Title: astA (Arginine N-succinyltransferase), Escherichia coli

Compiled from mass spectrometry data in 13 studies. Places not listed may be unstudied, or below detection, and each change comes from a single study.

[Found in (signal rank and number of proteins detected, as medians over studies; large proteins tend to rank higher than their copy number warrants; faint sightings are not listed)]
- adhered cells; #700 of 1000 (1 study)
- biofilm; #1000 of 2100 (2 studies, 560 to 1500)
- cultured cells (Escherichia coli with Piromyces finnis); #1000 of 1600 (1 study)

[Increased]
- 5x rnpA49 amplification vs rnpA49 parent, both at 30 C — Escherichia coli K-12 MG1655 cultures — 1.4× (n=2)
- 5x rnpA49 amplification vs rnpA49 parent, both at 40 C — Escherichia coli K-12 MG1655 cultures — 1.3× (n=2)
- tolC ybjP double deletion vs wild type, stationary phase — Escherichia coli BW25113 cells grown in Mueller Hinton broth, stationary phase — 3.3× (n=3)

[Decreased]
- pta mutant vs wild type — Escherichia coli cells — 2.3× (n=3)
- periplasmic hGH production (DsbA signal peptide) vs empty vector — Escherichia coli W3110 Δrha cells carrying a rhamnose-inducible expression vector, grown in LB — 1.8× (n=3)
- periplasmic hGH production (Hbp signal peptide) vs empty vector — Escherichia coli W3110 Δrha cells carrying a rhamnose-inducible expression vector, grown in LB — 3.3× (n=3)
- periplasmic hGH production (OmpA signal peptide) vs empty vector — Escherichia coli W3110 Δrha cells carrying a rhamnose-inducible expression vector, grown in LB — 2.5× (n=3)
- aerobic vs anaerobic growth, wild type — Escherichia coli K-12 MG1655 cells grown in MOPS glucose minimal medium — 3.6× (n=3)
- 90 min outgrowth vs stationary phase (0 min) — Escherichia coli K-12 cells growing in LB — 2.2× (n=2)
- lon E240K suppressor vs rnpA49 parent, both at 30 C — Escherichia coli K-12 MG1655 cultures — 1.8× (n=2)
- lon E240K suppressor vs rnpA49 parent, both at 40 C — Escherichia coli K-12 MG1655 cultures — 2× (n=2)

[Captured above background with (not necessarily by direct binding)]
- probe 1 (100 µM) vs DMSO — Escherichia coli cultures labelled with lipoic acid probe and enriched on avidin beads — quantified only in probe 1 (n=4)
- Resc4 pull-down vs column without bait — soluble lysate of Escherichia coli on Ni-NTA columns — quantified only in Resc4 bait (n=2)
- DXPS pull-down vs blank control — pull-downs from Escherichia coli MG1655 lysate with His-tag immobilized DXPS — quantified only in DXPS bait (n=3, technical repeats)
- DXPS-ABP 1 adduct pull-down vs biotin control — pull-downs from Escherichia coli MG1655 lysate with immobilized DXPS-ABP 1 adducts — quantified only in DXPS bait (n=3, technical repeats)